== Homo sapiens TSC2 (Tuberin) (entries 1 to 256 of 512) ==

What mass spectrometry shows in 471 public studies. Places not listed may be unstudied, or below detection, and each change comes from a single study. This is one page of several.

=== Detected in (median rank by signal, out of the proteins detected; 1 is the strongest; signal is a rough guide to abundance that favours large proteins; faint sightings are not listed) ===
* primary hepatocytes — #53 of 1600 (1 study)
* AGS cells — #360 of 5300 (3 studies, 310 to 3900)
* D283 Med cells — #1100 of 9600 (1 study)
* soleus muscle — #930 of 5800 (1 study)
* prefrontal cortex — #1400 of 8500 (1 study)
* QBI-293 cells — #1300 of 7000 (1 study)
* iPSC-derived neural cells — #1400 of 8300 (1 study)
* brain organoids (Homo sapiens with Oropouche virus) — #1200 of 5200 (1 study)
* MRC-5 cells — #1300 of 5900 (1 study)
* MRC-5 cells (Homo sapiens with Simian adenovirus Y25 with Severe acute respiratory syndrome coronavirus 2) — #1400 of 5900 (1 study)
* TIG-3 cells — #1600 of 6700 (1 study)
* 1321N1 cells — #2100 of 11000 (1 study)
* lung microvascular endothelial cells — #1400 of 4600 (1 study)
* heart left ventricle — #1500 of 5300 (2 studies, 260 to 2800)
* iPSC-derived retinal pigment epithelium — #1900 of 7600 (1 study)
* HFFF-TERT fibroblasts (Homo sapiens with Human betaherpesvirus 5) — #1800 of 7000 (2 studies, 1200 to 2400)
* foreskin fibroblasts — #1800 of 7200 (1 study)
* temporal cortex — #1500 of 4800 (2 studies, 840 to 2200)
* OPM-2 cells — #2100 of 8100 (1 study)
* lentoid bodies — #2200 of 8700 (1 study)
* white matter — #1900 of 6900 (1 study)
* embryoid bodies — #2000 of 7200 (1 study)
* substantia nigra — #1700 of 5000 (2 studies, 710 to 2600)
* mesenchymal stem cells — #2000 of 6900 (2 studies, 1200 to 2700)
* entorhinal cortex — #1600 of 4800 (1 study)
* HFFF2 cells (Homo sapiens with Human betaherpesvirus 5) — #2000 of 6800 (1 study)
* MDA-MB-231-LM2 cells — #1800 of 5600 (1 study)
* OCI-Ly1 cells — #2200 of 7900 (1 study)
* fibroblasts (Homo sapiens with human cytomegalovirus) — #2000 of 6600 (1 study)
* cardiac organoids — #2000 of 6600 (1 study)
* induced neurons — #2100 of 6700 (4 studies, 1600 to 3600)
* NT2-D1 cells — #1800 of 4800 (1 study)
* H460 cells — #2100 of 6500 (1 study)
* SK-BR-3 cells — #1900 of 5600 (1 study)
* perirhinal cortex — #1800 of 4900 (1 study)
* kidney tubular epithelial cells — #2500 of 9200 (1 study)
* myotubes — #1800 of 4800 (1 study)
* sperm — #1900 of 5000 (3 studies, 120 to 3100)
* cortical organoids — #1900 of 4900 (3 studies, 1700 to 2700)
* retinal pigment epithelium — #2200 of 7100 (1 study)
* epidermal keratinocytes — #1500 of 3400 (2 studies, 1300 to 1800)
* iPSC-derived neuronal cells — #2400 of 7600 (1 study)
* LP-1 cells — #2400 of 8100 (1 study)
* MD55A3 cells — #2400 of 7700 (1 study)
* head and neck squamous cell carcinoma tumor — #2600 of 9200 (1 study)
* CA1 region of hippocampus — #2000 of 5300 (1 study)
* SK-MEL-28 cells — #2900 of 11000 (1 study)
* medulloblastoma tumor — #2600 of 8300 (1 study)
* HFFF2 cells — #2300 of 6700 (1 study)
* HCCLM3 cells — #2200 of 5800 (1 study)
* iPSC-derived cortical neurons — #2100 of 5500 (2 studies, 840 to 3400)
* SaOS-2 cells — #2400 of 7000 (1 study)
* bone marrow mesenchymal stem cells — #1900 of 4400 (2 studies, 400 to 3500)
* premotor cortex — #1800 of 3700 (1 study)
* cultured breast cell line — #2500 of 6900 (1 study)
* hippocampus — #1900 of 4200 (3 studies, 1800 to 2200)
* NB1 cells — #2800 of 8300 (2 studies, 1200 to 4300)
* blood neutrophils — #1900 of 3900 (2 studies)
* medulloblastoma — #2700 of 7700 (2 studies, 2600 to 2900)
* KBM-7 cells — #2700 of 7500 (1 study)
* DAOY cells — #2700 of 7000 (1 study)
* LS180 cells — #3300 of 11000 (1 study)
* iPSC-derived astrocytes (Homo sapiens with JC polyomavirus) — #2800 of 7600 (1 study)
* HFFF-TERT fibroblasts — #2700 of 6900 (2 studies, 2600 to 2700)
* mesangial cells — #2700 of 6800 (1 study)
* SUM159PT cells — #2600 of 6400 (2 studies, 1900 to 3300)
* SW1990 cells — #2700 of 7000 (1 study)
* JJN-3 cells — #3000 of 8400 (1 study)
* NALM-6 cells — #3000 of 8100 (1 study)
* fibroblasts (Homo sapiens with Murine respirovirus) — #2800 of 7300 (1 study)
* BT-474 cells — #2500 of 5800 (4 studies, 1500 to 4400)
* bronchoalveolar lavage fluid — #2300 of 4600 (1 study)
* cerebral cortex — #2500 of 5500 (4 studies, 2200 to 3600)
* 92-1 cells — #1800 of 2900 (1 study)
* fibroblasts — #2900 of 7300 (1 study)
* BT-549 cells — #2800 of 7000 (3 studies, 2200 to 3700)
* kidney cortex — #2700 of 6200 (1 study)
* LGG275 astrocytoma cells — #2500 of 5300 (1 study)
* frontal cortex — #2400 of 5100 (2 studies, 1900 to 3000)
* BJ-5ta cells — #2800 of 6400 (1 study)
* HFFF-TERT fibroblasts (Homo sapiens with Vaccinia virus) — #2900 of 6900 (2 studies, 2800 to 2900)
* hTERT RPE-1 cells — #3100 of 7800 (2 studies, 2200 to 3900)
* HaCaT cells (Homo sapiens with Human alphaherpesvirus 1) — #2800 of 6600 (1 study)
* NCI-H929 cells — #3200 of 8500 (1 study)
* iPSC-derived astrocytes — #2900 of 6900 (2 studies, 2700 to 3200)
* K029A cells — #2900 of 6600 (1 study)
* Ewing sarcoma cells — #3000 of 7300 (1 study)
* HT-1080 cells — #3300 of 8500 (2 studies, 2600 to 3900)
* ARPE-19 cells — #3200 of 8300 (1 study)
* NCI-H1568 cells — #3000 of 7200 (1 study)
* blood outgrowth endothelial cells — #3300 of 8300 (1 study)
* hepatic stellate cells — #2900 of 6400 (1 study)
* Hs 578T cells — #2700 of 5500 (1 study)
* UPMM2 cells — #2000 of 3000 (1 study)
* 1BR3-hTERT cells — #3100 of 7400 (1 study)
* iPSC-derived neurons — #3100 of 7400 (4 studies, 2500 to 3900)
* luminal progenitor cells — #2800 of 5800 (1 study)
* NCI-H660 cells — #3500 of 9500 (1 study)
* cultured adipocytes — #2800 of 6000 (1 study)
* HEK293T cells (Homo sapiens with Severe acute respiratory syndrome coronavirus 2) — #2600 of 5200 (1 study)
* MNT-1 cells — #2800 of 5800 (2 studies, 2100 to 3500)
* cardiac endothelial cells — #3400 of 8400 (1 study)
* hepatic progenitor cells — #2100 of 3400 (1 study)
* MDA-MB-231 cells — #3000 of 6400 (11 studies, middle half 2600 to 3600)
* OCI-AML2 cells — #2500 of 4400 (1 study)
* kidney — #2800 of 5400 (2 studies, 2300 to 3200)
* iPSC-derived midbrain progenitor cells — #3100 of 6700 (1 study)
* cerebellum — #2300 of 3700 (3 studies, 2100 to 2600)
* embryonic stem cells — #3400 of 8100 (4 studies, 2600 to 5000)
* SH-SY5Y cells — #3400 of 8000 (10 studies, middle half 2900 to 3900)
* 22Rv1 cells — #3200 of 7000 (2 studies, 2000 to 4300)
* RKO cells — #3200 of 7100 (4 studies, 2100 to 4300)
* placenta barrier model — #3200 of 7000 (1 study)
* Ishikawa cells — #3100 of 6800 (1 study)
* kidney endothelial cells — #3500 of 8500 (1 study)
* lung endothelial cells — #3500 of 8500 (1 study)
* A1847 cells — #2500 of 4400 (1 study)
* T47D cells — #2900 of 5700 (4 studies, 1700 to 3800)
* iPSC-derived microglia — #3200 of 6700 (2 studies, 2700 to 3600)
* iPSC-derived cardiomyocytes — #3100 of 6500 (3 studies, 2500 to 3900)
* THP-1 macrophages (Homo sapiens with Vaccinia virus) — #3300 of 7200 (1 study)
* NCI-H2030 cells — #3100 of 6200 (1 study)
* testis — #3000 of 5700 (1 study)
* midbrain organoids — #3100 of 6300 (1 study)
* Flp-In 293 cells — #3400 of 7700 (1 study)
* iPSC-derived myoblasts — #3000 of 5700 (1 study)
* LNCaP AI cells — #3200 of 6700 (1 study)
* giant cell tumor of bone cells — #3300 of 7000 (1 study)
* monocyte-derived macrophages — #3000 of 5800 (2 studies, 2700 to 3300)
* OVCAR-8 cells — #3200 of 6300 (2 studies, 3000 to 3300)
* MEL202 R625G-DEG cells — #3500 of 7900 (1 study)
* A375 cells — #3500 of 8000 (5 studies, 1700 to 4100)
* induced pluripotent stem cells — #3500 of 7800 (11 studies, middle half 2600 to 4600)
* brain — #2800 of 5100 (3 studies, 2100 to 3100)
* MCF10A cells — #3400 of 7300 (4 studies, 2200 to 5000)
* osteoblasts — #3400 of 7100 (1 study)
* aortic endothelial cells — #3700 of 8600 (1 study)
* pancreatic tumor — #3600 of 8200 (2 studies, 3200 to 4000)
* HFFF-TERT fibroblasts (Homo sapiens with human cytomegalovirus) — #3100 of 5800 (1 study)
* MAST109 cells — #3800 of 8700 (1 study)
* AML cells — #3300 of 6600 (1 study)
* skin-derived mast cells — #2600 of 4100 (1 study)
* HEK293 cells — #3500 of 7400 (22 studies, middle half 2800 to 4500)
* cerebral organoids — #3500 of 7500 (3 studies, 3000 to 3900)
* MCF-7 cells — #3500 of 7300 (12 studies, middle half 2900 to 4000)
* THP-1 cells — #3200 of 6100 (7 studies, 780 to 4400)
* liver endothelial cells — #3800 of 8400 (1 study)
* PSN1 cells — #3900 of 8900 (1 study)
* A-498 cells — #3500 of 7400 (1 study)
* iPSC-derived cardiac cells — #3400 of 6800 (1 study)
* MCF7 and T47D cells — #3500 of 7400 (1 study)
* breast tumor — #3100 of 5800 (2 studies, 2900 to 3400)
* H9 embryonic stem cells — #2800 of 4600 (1 study)
* brain endothelial cells — #3800 of 8500 (1 study)
* SCaBER cells — #3000 of 5400 (1 study)
* bronchial epithelial cells — #3100 of 5500 (1 study)
* GAMG cells — #3500 of 7000 (2 studies, 3000 to 3900)
* bronchial epithelial cells (Homo sapiens with Severe acute respiratory syndrome-related coronavirus) — #3100 of 5400 (1 study)
* glioblastoma cells — #3900 of 8700 (2 studies, 3500 to 4300)
* THP-1 macrophages — #3100 of 5600 (3 studies, 2900 to 3600)
* A673 cells — #3200 of 5900 (2 studies, 2600 to 3900)
* synovial fibroblasts — #3200 of 6000 (1 study)
* K562 cells — #3700 of 7900 (6 studies, 2300 to 5900)
* trophectoderm-like cells — #3900 of 8600 (1 study)
* LNCaP cells — #4000 of 8800 (1 study)
* HaCaT cells — #3900 of 8400 (3 studies, 2800 to 4900)
* A549 cells (Homo sapiens with Severe acute respiratory syndrome coronavirus 2) — #3100 of 5500 (2 studies, 2100 to 4200)
* hippocampal graft (Homo sapiens with Mus musculus) — #3700 of 7600 (1 study)
* liver sinusoidal endothelial cells — #3500 of 6800 (1 study)
* adrenal gland — #3500 of 6900 (2 studies, 3400 to 3700)
* pluripotent stem cell-derived neurons — #2700 of 4100 (1 study)
* pancreatic cancer cells — #3600 of 7000 (2 studies, 3400 to 3700)
* TEX cells — #3500 of 6800 (1 study)
* brain microvascular endothelial cells — #3400 of 6500 (2 studies, 3400 to 3500)
* iPSC-derived cardioids — #2900 of 4600 (1 study)
* SNU-423 cells — #3500 of 6600 (1 study)
* CD34+ hematopoietic stem/progenitor cells — #3600 of 7000 (1 study)
* coronary artery smooth muscle cells — #2700 of 4000 (1 study)
* Mast97 cells — #4000 of 8700 (1 study)
* nasal mucosa — #2700 of 4000 (1 study)
* HEK293T cells — #3600 of 7100 (21 studies, middle half 2800 to 4100)
* melanoma — #3700 of 7400 (2 studies, 2500 to 4900)
* HFF-1 cells — #3700 of 7200 (2 studies, 3300 to 4100)
* MM.1S cells — #3600 of 6900 (4 studies, 2700 to 4600)
* Flp-In T-REx 293 cells — #4000 of 8300 (1 study)
* LX-2 cells — #3700 of 7300 (2 studies, 3300 to 4100)
* bone marrow mesenchymal stromal cells — #3300 of 5800 (1 study)
* Huh7 cells — #4000 of 8700 (4 studies, 3000 to 5300)
* SNU-C5 cells (Homo sapiens with Escherichia coli) — #4200 of 9100 (1 study)
* LS1034 cells — #3900 of 7900 (1 study)
* right atrium — #3100 of 5200 (1 study)
* MDA-MB-468 cells — #3600 of 6700 (3 studies, 2100 to 4100)
* neural progenitor cells — #3800 of 7500 (2 studies, 3500 to 4000)
* lung — #4300 of 9800 (2 studies, 3800 to 4800)
* AC16 cells (Homo sapiens with Severe acute respiratory syndrome coronavirus 2) — #2900 of 4400 (1 study)
* skin fibroblasts — #2800 of 4100 (3 studies, 1800 to 4000)
* SNU-C5 cells — #3900 of 8000 (1 study)
* prostate cancer cells — #4300 of 9600 (1 study)
* pleura — #3300 of 5500 (1 study)
* HCT116 cells — #3600 of 6700 (9 studies, middle half 3400 to 4100)
* organotypic epidermis — #3600 of 6700 (1 study)
* interventricular septum — #3300 of 5400 (1 study)
* dermal fibroblasts — #3400 of 5800 (6 studies, 1400 to 3800)
* HMC3 cells — #4000 of 8100 (2 studies, 2400 to 5600)
* iPSC-derived endothelial cells — #3700 of 6700 (1 study)
* Caco-2 cells (Homo sapiens with Severe acute respiratory syndrome coronavirus 2) — #3600 of 6300 (2 studies, 2800 to 4300)
* endothelial colony forming cells — #4100 of 8300 (1 study)
* osteosarcoma cells — #3800 of 7100 (1 study)
* MOLT-4 cells — #3200 of 5000 (1 study)
* valve interstitial cells — #4000 of 7600 (1 study)
* A549 cells (Homo sapiens with Influenza A virus) — #4200 of 8600 (3 studies, 3100 to 4400)
* Burkitt lymphoma tumor — #3200 of 4900 (1 study)
* cancer cell lines — #3800 of 6900 (2 studies, 3100 to 4500)
* lymphoma cell lines — #4400 of 9100 (1 study)
* iPSC-derived macrophages — #3900 of 7200 (2 studies, 3600 to 4300)
* HMy2.C1R cells — #4100 of 7700 (1 study)
* LM2 cells — #4000 of 7400 (1 study)
* MIA PaCa-2 cells — #3900 of 7000 (3 studies, 3300 to 5300)
* aortic smooth muscle cells — #3400 of 5300 (1 study)
* pancreatic neuroendocrine neoplasm — #3900 of 7000 (1 study)
* cultured cancer cells — #4300 of 8300 (1 study)
* KCNR cells — #4400 of 8700 (1 study)
* A549 cells (Homo sapiens with Influenza B virus) — #3500 of 5300 (1 study)
* A2780 cells — #4100 of 7600 (2 studies, 4000 to 4300)
* cancer-associated fibroblasts — #3900 of 6700 (2 studies, 3700 to 4200)
* LM3 cells — #3500 of 5300 (1 study)
* GSC456 glioblastoma stem cells — #4000 of 7000 (1 study)
* pancreas — #3500 of 5500 (2 studies, 3000 to 4100)
* HepG2 cells — #4300 of 8000 (6 studies, 3900 to 5600)
* Jurkat cells — #4100 of 7500 (9 studies, middle half 3800 to 4300)
* MFM223 and MDA-MB-231 cells — #4000 of 6900 (1 study)
* tumor — #3800 of 6200 (1 study)
* PANC-1 cells — #4100 of 7200 (4 studies, 3600 to 5200)
* COR-L24 cells — #4400 of 8500 (1 study)
* peripheral blood mononuclear cells — #3800 of 6300 (1 study)
* A549 cells — #4200 of 7500 (14 studies, middle half 4000 to 4400)
* SK-OV-3 cells — #3400 of 4800 (1 study)
* U2OS cells — #4300 of 7800 (6 studies, 3100 to 5300)
* iPSC-derived dopaminergic neurons — #4500 of 8800 (1 study)
* differentiated neural progenitor cells — #3700 of 5900 (1 study)
* SKOV3-IP1 cells — #3900 of 6300 (1 study)
* neural stem cells — #4500 of 8400 (2 studies)
* HUVEC — #4200 of 7500 (4 studies, 3500 to 4600)
* pericytes — #3900 of 6500 (1 study)
* memory T cells — #3600 of 5500 (1 study)
* Hep3B2.1-7 cells — #4000 of 6600 (1 study)
* PC-3 cells — #4200 of 7500 (5 studies, 3800 to 4800)
* kidney tubulointerstitium — #4000 of 6800 (1 study)
* skin tumor — #3900 of 6500 (1 study)
* EA.hy926 cells — #4400 of 7900 (2 studies, 4000 to 4700)
* HFF-1 cells (Homo sapiens with Human betaherpesvirus 5) — #3500 of 5100 (1 study)
* SK-N-BE(2) cells — #4100 of 6800 (2 studies, 4000 to 4100)
* hESC-derived organoids — #4200 of 7200 (1 study)
* SW1463 cells — #4600 of 8600 (1 study)
* craniopharyngioma — #3600 of 5300 (1 study)
* H441 cells — #4300 of 7600 (1 study)